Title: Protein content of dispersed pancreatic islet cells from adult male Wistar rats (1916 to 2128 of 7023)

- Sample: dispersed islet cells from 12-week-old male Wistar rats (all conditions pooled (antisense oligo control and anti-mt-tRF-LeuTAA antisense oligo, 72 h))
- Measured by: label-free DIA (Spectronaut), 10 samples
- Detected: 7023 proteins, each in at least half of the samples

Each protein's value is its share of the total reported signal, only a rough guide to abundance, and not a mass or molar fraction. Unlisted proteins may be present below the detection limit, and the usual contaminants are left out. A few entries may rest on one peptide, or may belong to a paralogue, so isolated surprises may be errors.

rank	gene	description	abundance (ppm)
1916	Ubxn1	UBX domain-containing protein 1	69
1917	Smarcd2	SWI/SNF-related matrix-associated actin-dependent regulator of chromatin subfamily D member 2	69
1918	Rprd1a	Regulation of nuclear pre-mRNA domain-containing 1A	69
1919	Agps	Alkylglycerone-phosphate synthase	69
1920	Raly	RALY heterogeneous nuclear ribonucleoprotein	69
1921	Rbm25l1	RNA-binding motif protein 25-like 1	69
1922	Skap2	Src kinase-associated phosphoprotein 2	69
1923	Cpox	Oxygen-dependent coproporphyrinogen-III oxidase, mitochondrial	69
1924	Cenpv	Centromere protein V	69
1925	Q642A4	UPF0598 protein C8orf82 homolog	69
1926	Babam2	BRISC and BRCA1-A complex member 2	69
1927	Stx16	Syntaxin 16	69
1928	Pik3r4	Phosphoinositide 3-kinase regulatory subunit 4	69
1929	Fn3krp	Protein-ribulosamine 3-kinase	69
1930	Acot9	Acyl-CoA thioesterase 9	69
1931	Mapkapk2	Non-specific serine/threonine protein kinase	69
1932	Psmd9	26S proteasome non-ATPase regulatory subunit 9	68
1933	Arhgef1	Rho guanine nucleotide exchange factor 1	68
1934	Naxe	NAD(P)H-hydrate epimerase	68
1935	Rap1b	Ras-related protein Rap-1b	68
1936	Exoc3	Exocyst complex component 3	68
1937	Tuba1c	Tubulin alpha-1C chain	68
1938	Thnsl2	Threonine synthase-like 2	68
1939	Gnptg	Gnptg protein	68
1940	Arhgap35	Rho GTPase-activating protein 35	68
1941	Dnajc1	DnaJ heat shock protein family (Hsp40) member C1	68
1942	Pfn2	Profilin-2	68
1943	Map7	Microtubule-associated protein 7	68
1944	Mtmr7	Phosphatidylinositol-3-phosphate phosphatase	67
1945	Mdp1	Magnesium-dependent phosphatase 1	67
1946	Crat	Carnitine O-acetyltransferase	67
1947	Eny2	Transcription and mRNA export factor ENY2	67
1948	Fuca2	Plasma alpha-L-fucosidase	67
1949	Dock5	Dedicator of cytokinesis 5	67
1950	Clip1	CAP-Gly domain-containing linker protein 1	67
1951	Snap23	Synaptosomal-associated protein 23	67
1952	Pitpna	Phosphatidylinositol transfer protein alpha isoform	67
1953	LOC100910554	Histone H2A	67
1954	Tmsb4x	Thymosin beta-4	67
1955	Tacc2	Transforming, acidic coiled-coil-containing protein 2	67
1956	Tbce	Tubulin-specific chaperone E	67
1957	Nup155	Nuclear pore complex protein Nup155	67
1958	Ctsz	Cathepsin Z	67
1959	Ube2q2l	Similar to ubiquitin-conjugating enzyme UBCi (Predicted)	67
1960	Blmh	Bleomycin hydrolase	67
1961	Dek	Protein DEK	67
1962	Arfgef2	Brefeldin A-inhibited guanine nucleotide-exchange protein 2	67
1963	Dhrs4	Dehydrogenase/reductase SDR family member 4	67
1964	Trip12	E3 ubiquitin-protein ligase TRIP12	67
1965	Asap2	ArfGAP with SH3 domain, ankyrin repeat and PH domain 2	67
1966	Golph3	Golgi phosphoprotein 3	67
1967	Elmo3	Engulfment and cell motility protein 3	66
1968	RGD1310127	Similar to cDNA sequence BC017158	66
1969	Snx6	Sorting nexin	66
1970	Pgp	Glycerol-3-phosphate phosphatase	66
1971	Pip4k2c	Phosphatidylinositol 5-phosphate 4-kinase type-2 gamma	66
1972	Urod	Uroporphyrinogen decarboxylase	66
1973	Xrcc5	X-ray repair cross-complementing protein 5	66
1974	Snx9	Sorting nexin	66
1975	Sart1	U4/U6.U5 tri-snRNP-associated protein 1	66
1976	Vkorc1	Vitamin K epoxide reductase complex subunit 1	66
1977	Exoc8	Exocyst complex component 8	66
1978	Use1	USE1-like protein	66
1979	Nt5e	5'-nucleotidase	66
1980	Arpc5l	Actin-related protein 2/3 complex subunit 5-like protein	66
1981	Ergic3	ERGIC and golgi 3	66
1982	Lsm6	RCG51654, isoform CRA_a	66
1983	Pfdn1	Prefoldin 1 (Predicted)	66
1984	Ehd2	EH domain-containing protein 2	66
1985	Spg7	Mitochondrial inner membrane m-AAA protease component paraplegin	65
1986	Ptk2	Focal adhesion kinase 1	65
1987	Ap1s2	AP complex subunit sigma	65
1988	Ndufb7	Complex I-B18	65
1989	Grhpr	Glyoxylate and hydroxypyruvate reductase	65
1990	Lgmn	Legumain	65
1991	Cacybp	Calcyclin-binding protein	65
1992	Nudcd2	NudC domain-containing protein 2	65
1993	LOC100912599	NADH dehydrogenase [ubiquinone] iron-sulfur protein 6, mitochondrial	65
1994	Pbdc1	Polysaccharide biosynthesis domain-containing 1	65
1995	Adi1	Acireductone dioxygenase	65
1996	Col6a6	Collagen type VI alpha 6 chain	65
1997	Ppp4c	Serine/threonine-protein phosphatase 4 catalytic subunit	65
1998	Tgm2	Protein-glutamine gamma-glutamyltransferase 2	65
1999	Rabep2	Rab GTPase-binding effector protein 2	65
2000	Nat10	RNA cytidine acetyltransferase	65
2001	Eif2b3	Translation initiation factor eIF2B subunit gamma	65
2002	Sephs1	Selenide, water dikinase	65
2003	Mapre2	Microtubule-associated protein RP/EB family member 2	64
2004	Ykt6	Synaptobrevin homolog YKT6	64
2005	Oasl	2'-5'-oligoadenylate synthase-like protein 1	64
2006	Atp5mk	ATP synthase F(0) complex subunit k, mitochondrial	64
2007	Rab5b	RAB5B, member RAS oncogene family	64
2008	Zc3h6	Zinc finger CCCH type containing 6 (Predicted)	64
2009	Rsbn1l	Round spermatid basic protein 1-like	64
2010	Ehd1	EH domain-containing protein 1	64
2011	Pnma2	PNMA family member 2	64
2012	Cirbp	Cold-inducible RNA-binding protein	64
2013	Gclm	Glutamate--cysteine ligase regulatory subunit	64
2014	Ncor1	Nuclear receptor corepressor 1	64
2015	FAM120C	Uncharacterized protein	64
2016	Pfdn5	Prefoldin 5 (Predicted), isoform CRA_a	64
2017	Crkl	Crk-like protein	64
2018	Tsg101	Tumor susceptibility gene 101 protein	64
2019	Clpb	Caseinolytic peptidase B protein homolog	64
2020	Adam10	Disintegrin and metalloproteinase domain-containing protein 10	63
2021	Fam98b	Family with sequence similarity 98, member B	63
2022	Akap17a	A-kinase-anchoring protein 17A	63
2023	Stx7	Syntaxin-7	63
2024	Sntb2	Syntrophin, beta 2	63
2025	P11517	Hemoglobin subunit beta-2	63
2026	Thoc2	THO complex subunit 2	63
2027	Efhd2	EF-hand domain-containing protein D2	63
2028	Papss1	3'-phosphoadenosine-5'-phosphosulfate synthase	63
2029	Ppp2r1b	Serine/threonine-protein phosphatase 2A 65 kDa regulatory subunit A beta isoform	63
2030	Apoe	Apolipoprotein E	63
2031	Tsta3	GDP-4-keto-6-deoxy-D-mannose-3,5-epimerase-4-reductase	63
2032	Gcc1	GRIP and coiled-coil domain-containing 1	63
2033	Elp2	Elongator complex protein 2	63
2034	Prrc2a	Protein PRRC2A	63
2035	Chmp4b	Uncharacterized protein	63
2036	Puf60	Poly(U)-binding-splicing factor PUF60	63
2037	Fyb1	FYN-binding protein 1	63
2038	Fndc3b	Fibronectin type III domain-containing 3B	63
2039	Pir	Pirin	63
2040	Lpp	Lipoma-preferred partner homolog	63
2041	Zfp638	Zinc finger protein 638	63
2042	Scamp3	Secretory carrier-associated membrane protein	63
2043	Gng2	Guanine nucleotide-binding protein subunit gamma	63
2044	Timm50	Mitochondrial import inner membrane translocase subunit TIM50	63
2045	Ndufa7	Complex I-B14.5a	63
2046	Dhx32	DEAH-box helicase 32 (putative)	62
2047	Afg3l1	AFG3(ATPase family gene 3)-like 1 (S. cerevisiae)	62
2048	Qsox1	Sulfhydryl oxidase 1	62
2049	Matn2	Matrilin 2	62
2050	Tmem63a	Transmembrane protein 63a	62
2051	Adgrg1	ADGRG1 C-terminal fragment	62
2052	Washc1	WASH complex subunit 1	62
2053	Mov10	RNA helicase	62
2054	Magoh	Protein mago nashi homolog	62
2055	Wrnip1	ATPase WRNIP1	62
2056	Polr2b	DNA-directed RNA polymerase subunit beta	62
2057	Pex1	Peroxin-1	62
2058	Wbp2	WW domain binding protein 2, isoform CRA_b	62
2059	Kras	GTPase KRas	62
2060	Kyat1	Kynurenine--oxoglutarate transaminase 1	62
2061	Ipo9	Importin 9	62
2062	Dock11	Dedicator of cytokinesis 11	62
2063	Cept1	Choline/ethanolaminephosphotransferase 1	62
2064	Specc1l	Cytospin-A	62
2065	Cstf2	Cleavage stimulation factor subunit 2	62
2066	Actr10	ARP10 actin-related protein 10 homolog (S. cerevisiae)	62
2067	Ppat	Amidophosphoribosyltransferase	61
2068	Ppp1cb	Serine/threonine-protein phosphatase PP1-beta catalytic subunit	61
2069	Uba3	NEDD8-activating enzyme E1 catalytic subunit	61
2070	Zfhx4	Zinc finger homeobox 4	61
2071	Asrgl1	Isoaspartyl peptidase/L-asparaginase	61
2072	Nolc1	Nucleolar and coiled-body phosphoprotein 1	61
2073	Mtrex	Mtr4 exosome RNA helicase	61
2074	Picalm	Phosphatidylinositol binding clathrin assembly protein, isoform CRA_a	61
2075	Bdh1	D-beta-hydroxybutyrate dehydrogenase, mitochondrial	61
2076	Mest	Mesoderm-specific transcript homolog protein	61
2077	Hccs	Cytochrome c heme lyase	61
2078	Pnpla6	Patatin-like phospholipase domain-containing 6	61
2079	Luc7l	LUC7-like	61
2080	Zfr	Zinc finger RNA-binding protein	61
2081	Cert1	Ceramide transfer protein	61
2082	Neu1	Sialidase-1	61
2083	Glipr2	GLI pathogenesis-related 2	61
2084	Hdac6	Histone deacetylase 6	61
2085	Pml	PML nuclear body scaffold	61
2086	Jup	Junction plakoglobin	61
2087	Hdac1	Histone deacetylase 1	61
2088	Stx18	Syntaxin-18	61
2089	Mgat2	Alpha-1,6-mannosyl-glycoprotein 2-beta-N-acetylglucosaminyltransferase	60
2090	Eif2b4	Translation initiation factor eIF2B subunit delta	60
2091	Kpna3	Importin subunit alpha	60
2092	Ptprj	Protein-tyrosine-phosphatase	60
2093	Rcc2	Regulator of chromosome condensation 2	60
2094	Stat2	Signal transducer and activator of transcription	60
2095	Lsm7	LSM7 homolog, U6 small nuclear RNA and mRNA degradation-associated	60
2096	Rsl1d1l1	Ribosomal L1 domain-containing protein 1-like	60
2097	Mgat1	Alpha-1,3-mannosyl-glycoprotein 2-beta-N-acetylglucosaminyltransferase	60
2098	Cpsf2	Cleavage and polyadenylation specificity factor subunit 2	60
2099	Irf2bp2	Interferon regulatory factor 2-binding protein 2	60
2100	Commd3	COMM domain-containing protein 3	60
2101	Arglu1	Arginine and glutamate-rich protein 1	60
2102	Smarca2	SWI/SNF-related, matrix-associated, actin-dependent regulator of chromatin, subfamily a, member 2	60
2103	Nek9	NIMA-related kinase 9	60
2104	Mtx1	Metaxin 1	60
2105	Robo2	Roundabout guidance receptor 2	60
2106	Slc12a9	Solute carrier family 12 member 9	60
2107	Siae	Sialate O-acetylesterase	60
2108	Cops6	COP9 signalosome complex subunit 6	59
2109	Sphk2	RCG53912, isoform CRA_a	59
2110	LOC103690005	RCG53953, isoform CRA_a	59
2111	Cops8	COP9 signalosome complex subunit 8	59
2112	Eif4g3	Eukaryotic translation initiation factor 4 gamma, 3	59
2113	Emd	Emd protein	59
2114	Abcf2	ATP-binding cassette subfamily F member 2	59
2115	Ccdc93	Coiled-coil domain-containing protein 93	59
2116	Pds5a	Sister chromatid cohesion protein PDS5 homolog A	59
2117	Arl8b	ADP-ribosylation factor-like protein 8B	59
2118	Kpna1	Importin subunit alpha-5	59
2119	Stat5b	Signal transducer and activator of transcription 5B	59
2120	Luc7l3	LUC7-like 3 pre-mRNA-splicing factor	59
2121	Cux1	Homeobox protein cut-like 1	59
2122	Atg7	Ubiquitin-like modifier-activating enzyme ATG7	59
2123	Ptcd3	Pentatricopeptide repeat domain 3	59
2124	Tmx2	Thioredoxin-related transmembrane protein 2	59
2125	Copg2	Coatomer subunit gamma	59
2126	Htra2	HtrA serine peptidase 2	59
2127	Agt	Angiotensinogen	59
2128	Fam20b	FAM20B, glycosaminoglycan xylosylkinase	58